TUBB2B, Tubulin beta-2B chain, Homo sapiens [Q9BVA1] (entries 1 to 222 of 666)

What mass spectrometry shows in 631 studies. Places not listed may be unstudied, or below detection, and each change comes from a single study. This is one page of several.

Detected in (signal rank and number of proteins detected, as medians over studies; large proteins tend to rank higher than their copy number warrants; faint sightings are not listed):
• pluripotent stem cell-derived neurons  #1 of 4100 (1 study)
• olfactory bulb  #4 of 2700 (1 study)
• diffuse intrinsic pontine glioma cells  #5 of 2600 (1 study)
• temporal cortex  #8 of 5300 (1 study)
• iPSC-derived midbrain dopaminergic neurons  #10 of 6800 (2 studies, 4 to 15)
• frontal lobe  #7 of 3000 (1 study)
• COR-L24 cells  #12 of 8500 (1 study)
• temporal lobe  #9 of 3800 (1 study)
• cortical neurons  #7 of 2200 (1 study)
• NCH82 cells  #8 of 2600 (1 study)
• IMR-32 cells  #10 of 3200 (1 study)
• iPSC-derived cardiac cells  #15 of 6800 (1 study)
• SK-N-SH cells (Homo sapiens with Japanese encephalitis virus)  #13 of 3200 (1 study)
• occipital cortex  #15 of 3800 (1 study)
• SK-N-SH cells (Homo sapiens with West Nile virus)  #14 of 3200 (1 study)
• parietal cortex  #16 of 3700 (1 study)
• patient-derived glioblastoma cells  #17 of 4100 (1 study)
• neural stem cells  #25 of 8400 (2 studies, 20 to 30)
• subplate  #8 of 830 (1 study)
• teratoma  #17 of 3400 (1 study)
• SK-N-SH cells  #17 of 3300 (1 study)
• Mast97 cells  #28 of 8700 (1 study)
• MAST109 cells  #28 of 8700 (1 study)
• cerebellar white matter  #9 of 890 (1 study)
• differentiated SH-SY5Y cells  #11 of 1300 (1 study)
• striatum  #9 of 840 (1 study)
• spinal cord  #9 of 820 (1 study)
• dorsal subventricular zone  #10 of 770 (1 study)
• medulla oblongata  #20 of 2900 (1 study)
• LGG275 astrocytoma cells  #28 of 5300 (1 study)
• SU-DIPGXIII cells  #20 of 2600 (1 study)
• cerebellar cortex  #11 of 790 (1 study)
• induced neurons  #32 of 6400 (5 studies, 6 to 620)
• cerebellum  #24 of 3300 (3 studies, 3 to 110)
• menstrual blood-derived mesenchymal stem cells  #15 of 1300 (1 study)
• endometrium  #28 of 4000 (1 study)
• KCNR cells  #43 of 8700 (1 study)
• frontal cortex  #28 of 3700 (3 studies, 17 to 1800)
• brain organoids (Homo sapiens with Oropouche virus)  #35 of 5200 (1 study)
• cortical organoids  #34 of 4100 (4 studies, 1 to 290)
• lateral ganglionic eminence  #15 of 770 (1 study)
• midbrain organoids  #36 of 4400 (2 studies, 3 to 69)
• cerebral organoids  #44 of 5700 (8 studies, middle half 13 to 76)
• iPSC-derived midbrain progenitor cells  #50 of 6700 (1 study)
• medial ganglionic eminence  #17 of 760 (1 study)
• MCF7-TR cells  #35 of 3100 (1 study)
• NT2-D1 cells  #44 of 4800 (1 study)
• neural stem cell spheroids  #34 of 2600 (1 study)
• Huh7 xenograft tumor (Homo sapiens with Mus musculus)  #44 of 4400 (1 study)
• medulloblastoma  #61 of 8200 (1 study)
• C-33 A cells  #25 of 1400 (1 study)
• medulloblastoma tumor  #69 of 8300 (1 study)
• PeTa cells  #49 of 3700 (1 study)
• OVCAR-8 cells  #55 of 4100 (2 studies, 26 to 84)
• SiHa cells  #34 of 1400 (1 study)
• TT cells  #82 of 8100 (1 study)
• SK-MEL-239 cells  #64 of 4700 (1 study)
• Huh-7 Lunet cells  #53 of 2700 (1 study)
• Expi293F cells  #64 of 3400 (1 study)
• adrenal gland  #66 of 3600 (1 study)
• femoral artery  #67 of 3600 (1 study)
• bone marrow mesenchymal stromal cells  #86 of 5800 (1 study)
• high-grade glioma  #66 of 3500 (2 studies, 11 to 120)
• ChiPS4 cells  #72 of 3900 (1 study)
• visceral adipose tissue  #59 of 2400 (2 studies, 56 to 62)
• BE(2)-C cells  #90 of 5400 (2 studies, 52 to 130)
• meninges  #62 of 2400 (1 study)
• H1299 cells  #120 of 7300 (3 studies, 64 to 1600)
• iPSC-derived neural stem cells  #55 of 1500 (1 study)
• trophoblast stem cells  #100 of 5200 (2 studies, 43 to 160)
• iPSC-derived neurons  #120 of 6600 (5 studies, 1 to 360)
• iPSC-derived myoblasts  #110 of 5700 (1 study)
• pluripotent stem cells  #110 of 5600 (1 study)
• kidney organoids  #98 of 3800 (2 studies, 38 to 160)
• iPSC-derived neural stem cells (Homo sapiens with Dengue virus)  #66 of 1500 (1 study)
• iPSC-derived neural stem cells (Homo sapiens with Zika virus)  #67 of 1500 (1 study)
• neural progenitor cells  #120 of 4700 (4 studies, 28 to 330)
• differentiated neural progenitor cells  #140 of 5900 (1 study)
• HUVEC-CS cells  #150 of 5900 (1 study)
• lens  #60 of 980 (1 study)
• differentiated neurons  #110 of 3200 (1 study)
• tonsil  #93 of 2200 (1 study)
• SK-N-BE(2) cells (Homo sapiens with Human alphaherpesvirus 3)  #150 of 5600 (1 study)
• Huh7 cells (Homo sapiens with Poliovirus)  #86 of 1800 (1 study)
• A549-ACE2 cells (Homo sapiens with Severe acute respiratory syndrome-related coronavirus)  #150 of 5700 (1 study)
• epiretinal membrane  #70 of 1200 (1 study)
• KGN cells  #140 of 4100 (3 studies, 11 to 1000)
• substantia nigra  #150 of 4800 (3 studies, 24 to 160)
• appendix  #96 of 2000 (1 study)
• lentoid bodies  #200 of 8700 (1 study)
• Merkel cell carcinoma xenograft tumor (Homo sapiens with Mus musculus)  #220 of 11000 (1 study)
• meningioma  #100 of 2100 (1 study)
• T-REx-293 cells  #160 of 5200 (1 study)
• synovial fibroblasts  #180 of 6000 (1 study)
• Huh7 cells (Homo sapiens with Zika virus)  #99 of 1800 (1 study)
• subcutaneous adipose tissue  #150 of 3900 (2 studies, 61 to 240)
• oral squamous cell carcinoma  #160 of 4600 (1 study)
• jejunal enteroids  #200 of 6700 (1 study)
• 2102Ep cells  #140 of 3200 (1 study)
• thyroid  #120 of 2100 (2 studies, 70 to 160)
• NBL-S cells  #170 of 3900 (1 study)
• NCI-H660 cells  #270 of 9500 (1 study)
• SK-N-BE(2) cells  #220 of 6600 (2 studies, 130 to 320)
• glioblastoma  #150 of 2900 (6 studies, 11 to 520)
• induced pluripotent stem cells  #240 of 6700 (19 studies, middle half 52 to 560)
• neuroepithelial stem cells  #170 of 3200 (1 study)
• glioma stem cells  #250 of 7000 (3 studies, 35 to 840)
• Panc-1 cells  #250 of 5900 (7 studies, 43 to 2600)
• retina  #210 of 4100 (2 studies, 9 to 410)
• white matter  #170 of 2600 (5 studies, 3 to 2300)
• heart  #160 of 2400 (2 studies, 52 to 270)
• SH-SY5Y cells  #280 of 7000 (15 studies, middle half 46 to 870)
• amygdala  #140 of 1700 (1 study)
• dental pulp  #100 of 870 (1 study)
• NLF cells  #210 of 3600 (1 study)
• anus  #180 of 2600 (1 study)
• brainstem organoids  #200 of 3000 (1 study)
• SK-HEP-1 cells  #230 of 3600 (1 study)
• WaGa cells (Homo sapiens with Merkel cell polyomavirus)  #240 of 4000 (1 study)
• PL45 cells  #190 of 2500 (1 study)
• brain  #270 of 4700 (5 studies, 14 to 930)
• AMO-1 cells  #290 of 5300 (1 study)
• seminal vesicle  #170 of 1800 (1 study)
• U251 cells  #300 of 5400 (1 study)
• iPSC-derived astrocytes  #340 of 6900 (2 studies, 30 to 650)
• H9 embryonic stem cells  #280 of 4600 (1 study)
• jejunal mucosa  #340 of 6400 (1 study)
• glioblastoma tumor  #240 of 3100 (1 study)
• Ishikawa cells  #310 of 5400 (2 studies, 80 to 540)
• Huh7 cells (Homo sapiens with Dengue virus)  #190 of 1800 (1 study)
• peripheral blood leukemia cells  #350 of 5600 (1 study)
• SW480 cells  #370 of 6100 (6 studies, 17 to 2900)
• inner limiting membrane  #130 of 670 (1 study)
• HPDE cells  #250 of 2500 (1 study)
• embryonic stem cells  #390 of 6200 (4 studies, 160 to 6500)
• U2OS cells  #370 of 5400 (11 studies, middle half 200 to 940)
• A549-ACE2 cells (Homo sapiens with Severe acute respiratory syndrome coronavirus 2)  #370 of 5400 (2 studies, 140 to 600)
• sural nerve  #160 of 920 (1 study)
• A549-ACE2 cells  #380 of 5400 (2 studies, 140 to 630)
• Hs 766T cells  #270 of 2400 (2 studies, 230 to 300)
• cerebral cortex  #410 of 5500 (5 studies, 3 to 1600)
• bronchial epithelial cells (Homo sapiens with Severe acute respiratory syndrome coronavirus 2)  #430 of 5400 (1 study)
• craniopharyngioma  #350 of 3600 (1 study)
• MO3.13 cells  #290 of 2400 (2 studies, 220 to 360)
• CFPAC-1 cells  #280 of 2200 (2 studies, 250 to 310)
• bronchial epithelial cells (Homo sapiens with Severe acute respiratory syndrome-related coronavirus)  #440 of 5400 (1 study)
• ovary  #360 of 3600 (2 studies, 85 to 640)
• GAMG cells  #520 of 7400 (1 study)
• bronchial epithelial cells  #450 of 5500 (1 study)
• BxPC-3 cells  #300 of 2400 (1 study)
• SUIT-2 cells  #290 of 2300 (2 studies, 270 to 320)
• kidney tubular epithelial cells  #610 of 9200 (1 study)
• HK-2 cells  #430 of 4600 (2 studies, 120 to 740)
• palmar fascia  #83 of 160 (1 study)
• C3A cells  #400 of 3400 (1 study)
• LUHMES cells  #470 of 4700 (2 studies, 54 to 880)
• HPAC cells  #320 of 2200 (2 studies, 240 to 410)
• prefrontal cortex  #490 of 5100 (2 studies, 4 to 980)
• HEK293T cells  #500 of 5100 (36 studies, middle half 150 to 1300)
• HAP1 cells  #590 of 7000 (8 studies, middle half 350 to 790)
• Burkitt lymphoma tumor  #490 of 4900 (1 study)
• RPMI-8226 cells  #500 of 4900 (3 studies, 180 to 570)
• RD cells  #630 of 7700 (2 studies, 160 to 1100)
• kidney  #320 of 1900 (3 studies, 31 to 790)
• HEK293 cells  #560 of 6000 (38 studies, middle half 330 to 780)
• left ventricle myocardium  #380 of 2700 (1 study)
• right ventricle myocardium  #390 of 2600 (1 study)
• jejunal enterocytes  #600 of 6200 (1 study)
• hepatocyte spheroids  #420 of 3100 (1 study)
• articular chondrocytes  #490 of 4000 (2 studies, 26 to 960)
• induced hepatocytes  #610 of 5900 (1 study)
• Huh7 cells  #690 of 7400 (9 studies, middle half 420 to 2400)
• middle temporal gyrus  #460 of 3200 (1 study)
• iPSC-derived cardiomyocytes  #640 of 6100 (4 studies, 19 to 1700)
• iPSC-derived cortical neurons  #610 of 5500 (2 studies, 45 to 1200)
• Capan-2 cells  #410 of 2400 (3 studies, 370 to 2600)
• dental pulp stem cells  #560 of 4400 (1 study)
• MD55A3 cells  #750 of 7700 (1 study)
• left atrium  #630 of 5300 (1 study)
• sensorimotor cortex  #490 of 3200 (1 study)
• hippocampus  #610 of 4100 (4 studies, 350 to 840)
• CA1 region of hippocampus  #700 of 5300 (1 study)
• H1688 cells  #460 of 2200 (1 study)
• fibroblasts  #710 of 5000 (2 studies, 710 to 720)
• glioblastoma stem cells  #560 of 2900 (2 studies, 270 to 840)
• motor cortex  #570 of 3000 (1 study)
• LNCaP-abl cells  #450 of 1900 (1 study)
• colon  #620 of 3500 (4 studies, 100 to 3100)
• hair shaft  #220 of 440 (1 study)
• KYSE-270 cells  #970 of 8300 (1 study)
• iPS cells  #680 of 3800 (4 studies, 400 to 1200)
• hepatic progenitor cells  #640 of 3400 (1 study)
• iPSC-derived astrocytes (Homo sapiens with JC polyomavirus)  #950 of 7600 (1 study)
• neuroblastoma cells  #680 of 3800 (1 study)
• placenta  #500 of 2000 (2 studies, 86 to 910)
• entorhinal cortex  #780 of 4800 (1 study)
• SK-BR-3 cells  #770 of 4500 (2 studies, 520 to 1000)
• embryoid bodies  #980 of 7200 (1 study)
• ERα-CALUX cells  #800 of 4700 (1 study)
• perirhinal cortex  #820 of 4900 (1 study)
• skin fibroblasts  #890 of 5700 (3 studies, 620 to 3500)
• HaCaT cells  #1100 of 8400 (3 studies, 1000 to 1400)
• iPSC-derived neural cells  #1100 of 8300 (1 study)
• 3D intestinal model (Homo sapiens with Entamoeba histolytica)  #440 of 1200 (1 study)
• SET-2 cells  #980 of 5900 (1 study)
• SK-N-BE(2)-C cells  #880 of 4700 (1 study)
• LS1034 cells  #1200 of 7900 (1 study)
• myotubes  #770 of 3500 (2 studies, 240 to 1300)
• OMM2.5 cells  #760 of 3400 (1 study)
• SW1990 cells  #1100 of 7000 (1 study)
• HepG2 cells  #1200 of 7800 (8 studies, middle half 670 to 2300)
• 1411H cells  #610 of 2100 (1 study)
• KMS-34 cells  #920 of 4700 (1 study)
• hepatic stellate cells  #1100 of 6400 (1 study)
• pancreatic islets  #980 of 5200 (2 studies, 370 to 1600)
• brown adipocytes  #760 of 3100 (1 study)
• vestibular schwannoma  #320 of 530 (1 study)
• blastocyst  #1100 of 5800 (1 study)
• Caco-2 cells  #1100 of 5500 (4 studies, 120 to 3600)
• pancreas  #730 of 2600 (3 studies, 290 to 3500)
• H1975 cells  #790 of 3000 (1 study)
• alveolar type 2 epithelial cells  #740 of 2600 (1 study)